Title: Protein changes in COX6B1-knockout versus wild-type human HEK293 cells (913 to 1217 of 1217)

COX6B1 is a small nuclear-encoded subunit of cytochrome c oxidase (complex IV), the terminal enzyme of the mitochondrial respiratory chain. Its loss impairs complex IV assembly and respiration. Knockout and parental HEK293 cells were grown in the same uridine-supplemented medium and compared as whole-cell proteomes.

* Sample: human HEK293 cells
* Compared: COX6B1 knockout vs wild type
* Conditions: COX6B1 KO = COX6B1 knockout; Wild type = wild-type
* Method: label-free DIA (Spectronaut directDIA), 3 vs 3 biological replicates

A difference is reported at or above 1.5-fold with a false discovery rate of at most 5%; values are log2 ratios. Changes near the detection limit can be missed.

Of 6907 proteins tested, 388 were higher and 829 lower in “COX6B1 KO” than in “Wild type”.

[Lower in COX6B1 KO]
* Proliferating cell nuclear antigen (PCNA) — -0.8
* Protein lin-7 homolog A (LIN7A) — -0.8
* 3-hydroxyisobutyryl-CoA hydrolase, mitochondrial (HIBCH) — -0.8
* Unconventional myosin-Id (MYO1D) — -0.8
* Mitochondrial import inner membrane translocase subunit Tim29 (TIMM29) — -0.8
* WW domain-containing oxidoreductase (WWOX) — -0.8
* Amyloid-beta precursor protein (APP) — -0.8
* Endonuclease G, mitochondrial (ENDOG) — -0.8
* dCTP pyrophosphatase 1 (DCTPP1) — -0.8
* Death-inducer obliterator 1 (DIDO1) — -0.8
* Zinc transporter ZIP10 (SLC39A10) — -0.8
* Protein DPCD (DPCD) — -0.8
* Glutamyl-tRNA(Gln) amidotransferase subunit B, mitochondrial (GATB) — -0.8
* Complement component 1 Q subcomponent-binding protein, mitochondrial (C1QBP) — -0.8
* NFU1 iron-sulfur cluster scaffold homolog, mitochondrial (NFU1) — -0.8
* Metalloreductase STEAP2 (STEAP2) — -0.8
* Protein cereblon (CRBN) — -0.8
* Uncharacterized protein C1orf21 (C1orf21) — -0.8
* Lactadherin (MFGE8) — -0.8
* Polymerase delta-interacting protein 2 (POLDIP2) — -0.8
* Sorting nexin-5 (SNX5) — -0.8
* Lysosomal acid lipase/cholesteryl ester hydrolase (LIPA) — -0.8
* LYR motif-containing protein 4 (LYRM4) — -0.8
* Aldehyde dehydrogenase X, mitochondrial (ALDH1B1) — -0.8
* Peripheral plasma membrane protein CASK (CASK) — -0.8
* GPI-anchor transamidase component PIGU (PIGU) — -0.8
* Protein FAM234B (FAM234B) — -0.8
* Zinc finger HIT domain-containing protein 3 (ZNHIT3) — -0.8
* Translation initiation factor IF-3, mitochondrial (MTIF3) — -0.8
* Serine/threonine-protein kinase 35 (STK35) — -0.8
* Carboxypeptidase D (CPD) — -0.8
* Dehydrogenase/reductase SDR family member 2, mitochondrial (DHRS2) — -0.8
* Dimethyladenosine transferase 1, mitochondrial (TFB1M) — -0.8
* Autophagy-related protein 2 homolog B (ATG2B) — -0.8
* Frizzled-2 (FZD2) — -0.8
* Large ribosomal subunit protein uL10m (MRPL10) — -0.8
* Deoxynucleotidyltransferase terminal-interacting protein 1 (DNTTIP1) — -0.8
* Telomere length regulation protein TEL2 homolog (TELO2) — -0.8
* Acyl-coenzyme A diphosphatase NUDT19 (NUDT19) — -0.8
* Stearoyl-CoA desaturase 5 (SCD5) — -0.8
* Ubiquitin-like modifier-activating enzyme ATG7 (ATG7) — -0.8
* ADP-ribose glycohydrolase MACROD1 (MACROD1) — -0.8
* Prolyl endopeptidase-like (PREPL) — -0.8
* Histone H1t (H1-6) — -0.8
* Protein HIRA (HIRA) — -0.8
* Adrenocortical dysplasia protein homolog (ACD) — -0.8
* Beta-1,4-glucuronyltransferase 1 (B4GAT1) — -0.8
* Replication termination factor 2 (RTF2) — -0.8
* Nucleolar protein 12 (NOL12) — -0.8
* Tryptophan--tRNA ligase, mitochondrial (WARS2) — -0.8
* Kelch-like protein 11 (KLHL11) — -0.8
* Ephrin type-A receptor 4 (EPHA4) — -0.8
* Schlafen family member 11 (SLFN11) — -0.8
* Methylcrotonoyl-CoA carboxylase beta chain, mitochondrial (MCCC2) — -0.8
* Polypeptide N-acetylgalactosaminyltransferase 1 (GALNT1) — -0.8
* NSFL1 cofactor p47 (NSFL1C) — -0.8
* DNA-directed RNA polymerase III subunit RPC2 (POLR3B) — -0.8
* Phosphomannomutase 1 (PMM1) — -0.8
* Mitochondrial import inner membrane translocase subunit Tim21 (TIMM21) — -0.8
* Deformed epidermal autoregulatory factor 1 homolog (DEAF1) — -0.7
* Small VCP/p97-interacting protein (SVIP) — -0.7
* Dihydropteridine reductase (QDPR) — -0.7
* Glycoprotein integral membrane protein 1 (GINM1) — -0.7
* ATP synthase F(0) complex subunit j, mitochondrial (ATP5MJ) — -0.7
* Distal membrane-arm assembly complex protein 1 (DMAC1) — -0.7
* Kelch-like protein 15 (KLHL15) — -0.7
* GPI-anchor transamidase component PIGT (PIGT) — -0.7
* Vesicle-associated membrane protein 2 (VAMP2) — -0.7
* Adenine phosphoribosyltransferase (APRT) — -0.7
* V-type proton ATPase subunit S1 (ATP6AP1) — -0.7
* Heat shock 70 kDa protein 12A (HSPA12A) — -0.7
* Furin (FURIN) — -0.7
* Formylglycine-generating enzyme (SUMF1) — -0.7
* Mitochondrial import inner membrane translocase subunit Tim10 (TIMM10) — -0.7
* ATP-dependent RNA helicase DDX24 (DDX24) — -0.7
* Adrenodoxin, mitochondrial (FDX1) — -0.7
* Leptin receptor (LEPR) — -0.7
* Propionyl-CoA carboxylase alpha chain, mitochondrial (PCCA) — -0.7
* Dehydrodolichyl diphosphate synthase complex subunit NUS1 (NUS1) — -0.7
* Pyruvate carboxylase, mitochondrial (PC) — -0.7
* Zinc finger protein 444 (ZNF444) — -0.7
* Insulin receptor substrate 4 (IRS4) — -0.7
* Phosphorylase b kinase regulatory subunit alpha, skeletal muscle isoform (PHKA1) — -0.7
* tRNA-splicing endonuclease subunit Sen15 (TSEN15) — -0.7
* Serine/threonine-protein kinase VRK3 (VRK3) — -0.7
* Mitochondrial intermediate peptidase (MIPEP) — -0.7
* Lanosterol 14-alpha demethylase (CYP51A1) — -0.7
* Cytochrome c oxidase assembly factor 7 (COA7) — -0.7
* CCAAT/enhancer-binding protein alpha (CEBPA) — -0.7
* Glutamyl-tRNA(Gln) amidotransferase subunit C, mitochondrial (GATC) — -0.7
* YEATS domain-containing protein 2 (YEATS2) — -0.7
* SPRY domain-containing protein 4 (SPRYD4) — -0.7
* Mitochondrial import inner membrane translocase subunit Tim13 (TIMM13) — -0.7
* Sigma intracellular receptor 2 (TMEM97) — -0.7
* Acyl carrier protein, mitochondrial (NDUFAB1) — -0.7
* N-acetylgalactosamine kinase (GALK2) — -0.7
* Exportin-6 (XPO6) — -0.7
* Rho GTPase-activating protein 8 (ARHGAP8) — -0.7
* Ribosome biogenesis protein NSA2 homolog (NSA2) — -0.7
* Probable phospholipid-transporting ATPase IIA (ATP9A) — -0.7
* Amine oxidase [flavin-containing] A (MAOA) — -0.7
* Piezo-type mechanosensitive ion channel component 1 (PIEZO1) — -0.7
* Rho guanine nucleotide exchange factor 1 (ARHGEF1) — -0.7
* Zinc finger protein castor homolog 1 (CASZ1) — -0.7
* Polyadenylate-binding protein-interacting protein 2 (PAIP2) — -0.7
* Long-chain fatty acid transport protein 2 (SLC27A2) — -0.7
* Mitochondrial import inner membrane translocase subunit TIM50 (TIMM50) — -0.7
* Zinc transporter ZIP6 (SLC39A6) — -0.7
* DnaJ homolog subfamily A member 3, mitochondrial (DNAJA3) — -0.7
* 3-oxoacyl-[acyl-carrier-protein] reductase (CBR4) — -0.7
* Protein CREG1 (CREG1) — -0.7
* Isochorismatase domain-containing protein 2 (ISOC2) — -0.7
* Protein AF-9 (MLLT3) — -0.7
* Anamorsin (CIAPIN1) — -0.7
* CCA tRNA nucleotidyltransferase 1, mitochondrial (TRNT1) — -0.7
* High affinity cAMP-specific and IBMX-insensitive 3',5'-cyclic phosphodiesterase 8A (PDE8A) — -0.7
* NEDD4-like E3 ubiquitin-protein ligase WWP1 (WWP1) — -0.7
* Large ribosomal subunit protein uL1m (MRPL1) — -0.7
* LHFPL tetraspan subfamily member 2 protein (LHFPL2) — -0.7
* Immunity-related GTPase family Q protein (IRGQ) — -0.7
* Chitobiosyldiphosphodolichol beta-mannosyltransferase (ALG1) — -0.7
* MICOS complex subunit MIC25 (CHCHD6) — -0.7
* Reduced folate transporter (SLC19A1) — -0.7
* Guanine nucleotide-binding protein G(i) subunit alpha-3 (GNAI3) — -0.7
* Serine/threonine-protein kinase RIO2 (RIOK2) — -0.7
* E3 ubiquitin-protein ligase RNF13 (RNF13) — -0.7
* Large ribosomal subunit protein bL35m (MRPL35) — -0.7
* Acyl-coenzyme A thioesterase 8 (ACOT8) — -0.7
* Cytochrome b-c1 complex subunit 8 (UQCRQ) — -0.7
* Zinc finger HIT domain-containing protein 2 (ZNHIT2) — -0.7
* Mitochondrial 2-oxoglutarate/malate carrier protein (SLC25A11) — -0.7
* Cell division control protein 45 homolog (CDC45) — -0.7
* Complex I assembly factor TMEM126B, mitochondrial (TMEM126B) — -0.7
* Mitochondrial import receptor subunit TOM7 homolog (TOMM7) — -0.7
* G protein-coupled receptor kinase 6 (GRK6) — -0.7
* Hydroxymethylglutaryl-CoA synthase, cytoplasmic (HMGCS1) — -0.7
* Nuclear receptor coactivator 5 (NCOA5) — -0.7
* Phosphoribosylformylglycinamidine synthase (PFAS) — -0.7
* Midasin (MDN1) — -0.7
* Nuclear valosin-containing protein-like (NVL) — -0.7
* Methylenetetrahydrofolate reductase (NADPH) (MTHFR) — -0.7
* Elongation factor G, mitochondrial (GFM1) — -0.7
* Coiled-coil-helix-coiled-coil-helix domain-containing protein 5 (CHCHD5) — -0.7
* FAST kinase domain-containing protein 4 (TBRG4) — -0.7
* Neuropilin-1 (NRP1) — -0.7
* MyoD family inhibitor domain-containing protein (MDFIC) — -0.7
* Chondroitin sulfate synthase 2 (CHPF) — -0.7
* NAD-dependent protein deacetylase sirtuin-3, mitochondrial (SIRT3) — -0.7
* Thioredoxin, mitochondrial (TXN2) — -0.7
* AP-1 complex subunit sigma-2 (AP1S2) — -0.7
* E3 ubiquitin-protein ligase AMFR (AMFR) — -0.7
* Na(+)/H(+) exchange regulatory cofactor NHE-RF2 (NHERF2) — -0.7
* Glutamyl-tRNA(Gln) amidotransferase subunit A, mitochondrial (QRSL1) — -0.7
* Transmembrane protein 256 (TMEM256) — -0.7
* Guanine nucleotide-binding protein-like 3-like protein (GNL3L) — -0.7
* DNA-directed RNA polymerase II subunit RPB9 (POLR2I) — -0.7
* GrpE protein homolog 1, mitochondrial (GRPEL1) — -0.7
* DNA-directed RNA polymerase III subunit RPC1 (POLR3A) — -0.7
* Transmembrane emp24 domain-containing protein 3 (TMED3) — -0.7
* Glutaredoxin-related protein 5, mitochondrial (GLRX5) — -0.7
* CAAX prenyl protease 2 (RCE1) — -0.7
* Armadillo repeat-containing X-linked protein 3 (ARMCX3) — -0.7
* Alpha-ketoglutarate-dependent dioxygenase alkB homolog 7, mitochondrial (ALKBH7) — -0.7
* DNA replication licensing factor MCM5 (MCM5) — -0.7
* Thiamine-triphosphatase (THTPA) — -0.7
* Bridge-like lipid transfer protein family member 2 (BLTP2) — -0.7
* Serine incorporator 1 (SERINC1) — -0.7
* InaD-like protein (PATJ) — -0.7
* DNA-directed RNA polymerase III subunit RPC3 (POLR3C) — -0.7
* Mitochondrial import receptor subunit TOM22 homolog (TOMM22) — -0.7
* Major centromere autoantigen B (CENPB) — -0.7
* Monocarboxylate transporter 8 (SLC16A2) — -0.7
* Monocarboxylate transporter 10 (SLC16A10) — -0.7
* SRA stem-loop-interacting RNA-binding protein, mitochondrial (SLIRP) — -0.7
* Cystatin-C (CST3) — -0.7
* Lysine-rich nucleolar protein 1 (KNOP1) — -0.7
* Stromal cell-derived factor 2-like protein 1 (SDF2L1) — -0.7
* Catenin alpha-1 (CTNNA1) — -0.7
* tRNA (adenine(58)-N(1))-methyltransferase, mitochondrial (TRMT61B) — -0.7
* Syntaxin-8 (STX8) — -0.7
* G-rich sequence factor 1 (GRSF1) — -0.7
* Complex I assembly factor TIMMDC1, mitochondrial (TIMMDC1) — -0.7
* Iron-sulfur cluster assembly enzyme ISCU (ISCU) — -0.7
* Glycine dehydrogenase (decarboxylating), mitochondrial (GLDC) — -0.7
* PTB domain-containing engulfment adapter protein 1 (GULP1) — -0.7
* E3 ubiquitin-protein ligase RNF138 (RNF138) — -0.7
* Leukocyte receptor cluster member 1 (LENG1) — -0.7
* Squalene synthase (FDFT1) — -0.7
* Actin-histidine N-methyltransferase (SETD3) — -0.7
* Fructose-bisphosphate aldolase C (ALDOC) — -0.7
* Activator of basal transcription 1 (ABT1) — -0.7
* Protein arginine N-methyltransferase 1 (PRMT1) — -0.7
* ER membrane protein complex subunit 6 (EMC6) — -0.7
* Segment polarity protein dishevelled homolog DVL-2 (DVL2) — -0.7
* Beta-galactosidase-1-like protein 2 (GLB1L2) — -0.7
* Disintegrin and metalloproteinase domain-containing protein 15 (ADAM15) — -0.7
* ATP-dependent clpX-like chaperone, mitochondrial (CLPX) — -0.7
* Sodium- and chloride-dependent creatine transporter 1 (SLC6A8) — -0.7
* Succinate--CoA ligase [ADP-forming] subunit beta, mitochondrial (SUCLA2) — -0.7
* TLC domain-containing protein 1 (TLCD1) — -0.7
* Histidine--tRNA ligase, mitochondrial (HARS2) — -0.7
* Myocardin-related transcription factor B (MRTFB) — -0.7
* Pyruvate dehydrogenase protein X component, mitochondrial (PDHX) — -0.7
* Membrane-bound glycerophospholipid O-acyltransferase 2 (MBOAT2) — -0.7
* GPI-anchor transamidase (PIGK) — -0.6
* RAC-beta serine/threonine-protein kinase (AKT2) — -0.6
* Cytochrome b5 reductase 4 (CYB5R4) — -0.6
* Syndecan-1 (SDC1) — -0.6
* Angiomotin-like protein 1 (AMOTL1) — -0.6
* Dehydrodolichyl diphosphate synthase complex subunit DHDDS (DHDDS) — -0.6
* Elongation factor Ts, mitochondrial (TSFM) — -0.6
* Protein FAM234A (FAM234A) — -0.6
* Large ribosomal subunit protein bL32m (MRPL32) — -0.6
* Protein max (MAX) — -0.6
* Epithelial cell adhesion molecule (EPCAM) — -0.6
* Transferrin receptor protein 1 (TFRC) — -0.6
* Ribose-5-phosphate isomerase (RPIA) — -0.6
* cGMP-inhibited 3',5'-cyclic phosphodiesterase 3B (PDE3B) — -0.6
* Isocitrate dehydrogenase [NAD] subunit beta, mitochondrial (IDH3B) — -0.6
* Sodium-dependent phosphate transporter 1 (SLC20A1) — -0.6
* Tetraspanin-3 (TSPAN3) — -0.6
* Fasciculation and elongation protein zeta-2 (FEZ2) — -0.6
* Pyrroline-5-carboxylate reductase 3 (PYCR3) — -0.6
* Large ribosomal subunit protein bL12m (MRPL12) — -0.6
* DNA replication licensing factor MCM7 (MCM7) — -0.6
* Leucine-rich PPR motif-containing protein, mitochondrial (LRPPRC) — -0.6
* Long-chain-fatty-acid--CoA ligase 4 (ACSL4) — -0.6
* Dystroglycan 1 (DAG1) — -0.6
* Intraflagellar transport protein 27 homolog (IFT27) — -0.6
* Protocadherin-7 (PCDH7) — -0.6
* Mineralization regulator ANKH (ANKH) — -0.6
* Ethanolamine kinase 1 (ETNK1) — -0.6
* Succinate dehydrogenase cytochrome b560 subunit, mitochondrial (SDHC) — -0.6
* UBAP1-MVB12-associated (UMA)-domain containing protein 1 (UMAD1) — -0.6
* Cytochrome c oxidase assembly protein COX16 homolog, mitochondrial (COX16) — -0.6
* GPI-anchor transamidase component PIGS (PIGS) — -0.6
* Large neutral amino acids transporter small subunit 1 (SLC7A5) — -0.6
* Receptor-type tyrosine-protein phosphatase S (PTPRS) — -0.6
* ATP-binding cassette sub-family C member 4 (ABCC4) — -0.6
* Probable RNA polymerase II nuclear localization protein SLC7A6OS (SLC7A6OS) — -0.6
* DNA replication licensing factor MCM4 (MCM4) — -0.6
* Transient receptor potential cation channel subfamily M member 7 (TRPM7) — -0.6
* Gamma-aminobutyric acid receptor-associated protein-like 1 (GABARAPL1) — -0.6
* EGF-like repeat and discoidin I-like domain-containing protein 3 (EDIL3) — -0.6
* Double-stranded RNA-binding protein Staufen homolog 1 (STAU1) — -0.6
* Breakpoint cluster region protein (BCR) — -0.6
* Protein ecdysoneless homolog (ECD) — -0.6
* Transmembrane protein 160 (TMEM160) — -0.6
* Transcription factor AP-4 (TFAP4) — -0.6
* DNA replication licensing factor MCM2 (MCM2) — -0.6
* TP53-regulated inhibitor of apoptosis 1 (TRIAP1) — -0.6
* Inactive hydroxysteroid dehydrogenase-like protein 1 (HSDL1) — -0.6
* Tyrosyl-DNA phosphodiesterase 1 (TDP1) — -0.6
* Apolipoprotein L2 (APOL2) — -0.6
* Membrane-associated tyrosine- and threonine-specific cdc2-inhibitory kinase (PKMYT1) — -0.6
* Dystrophin (DMD) — -0.6
* Cytoplasmic tRNA 2-thiolation protein 2 (CTU2) — -0.6
* Delta-1-pyrroline-5-carboxylate synthase (ALDH18A1) — -0.6
* Catenin beta-1 (CTNNB1) — -0.6
* Translation initiation factor IF-2, mitochondrial (MTIF2) — -0.6
* Acyl-coenzyme A thioesterase 1 (ACOT1) — -0.6
* Ribosome production factor 2 homolog (RPF2) — -0.6
* Cytochrome b-c1 complex subunit Rieske, mitochondrial (UQCRFS1) — -0.6
* DNA replication licensing factor MCM3 (MCM3) — -0.6
* Peroxisomal leader peptide-processing protease (TYSND1) — -0.6
* Tyrosine-protein kinase Mer (MERTK) — -0.6
* Poly [ADP-ribose] polymerase tankyrase-1 (TNKS) — -0.6
* GH3 domain-containing protein (GHDC) — -0.6
* Terminal nucleotidyltransferase 4B (TENT4B) — -0.6
* Zinc finger protein 593 (ZNF593) — -0.6
* Ubiquitin-like protein 5 (UBL5) — -0.6
* Phosphatidylinositol 3-kinase regulatory subunit alpha (PIK3R1) — -0.6
* Vacuolar ATPase assembly protein VMA12 (VMA12) — -0.6
* Misshapen-like kinase 1 (MINK1) — -0.6
* 2-(3-amino-3-carboxypropyl)histidine synthase subunit 2 (DPH2) — -0.6
* Receptor-type tyrosine-protein phosphatase delta (PTPRD) — -0.6
* Ribosome production factor 1 (RPF1) — -0.6
* Short/branched chain specific acyl-CoA dehydrogenase, mitochondrial (ACADSB) — -0.6
* Retinaldehyde dehydrogenase 3 (ALDH1A3) — -0.6
* Centrin-2 (CETN2) — -0.6
* BRI3-binding protein (BRI3BP) — -0.6
* Junctional adhesion molecule C (JAM3) — -0.6
* Probable ribosome biogenesis protein RLP24 (RSL24D1) — -0.6
* Ubiquitin carboxyl-terminal hydrolase 10 (USP10) — -0.6
* Sodium/potassium-transporting ATPase subunit beta-3 (ATP1B3) — -0.6
* Myb-binding protein 1A (MYBBP1A) — -0.6
* Beta-1,3-galactosyltransferase 6 (B3GALT6) — -0.6
* DNA replication licensing factor MCM6 (MCM6) — -0.6
* Mitochondrial import receptor subunit TOM20 homolog (TOMM20) — -0.6
* Nucleolar GTP-binding protein 2 (GNL2) — -0.6
* Tyrosine-protein phosphatase non-receptor type 1 (PTPN1) — -0.6
* F-box only protein 7 (FBXO7) — -0.6
* Frataxin, mitochondrial (FXN) — -0.6
* Radical S-adenosyl methionine domain-containing protein 1, mitochondrial (RSAD1) — -0.6
* High mobility group protein HMG-I/HMG-Y (HMGA1) — -0.6
* NF-kappa-B inhibitor-interacting Ras-like protein 2 (NKIRAS2) — -0.6
* Endoplasmic reticulum aminopeptidase 1 (ERAP1) — -0.6
* Protein arginine N-methyltransferase 3 (PRMT3) — -0.6
* Sorting nexin-19 (SNX19) — -0.6
* DnaJ homolog subfamily B member 12 (DNAJB12) — -0.6
* Bis(monoacylglycero)phosphate synthase CLN5 (CLN5) — -0.6
* UBX domain-containing protein 8 (UBXN8) — -0.6
* Calcium and integrin-binding protein 1 (CIB1) — -0.6
* Transmembrane protein 164 (TMEM164) — -0.6
* D-2-hydroxyglutarate dehydrogenase, mitochondrial (D2HGDH) — -0.6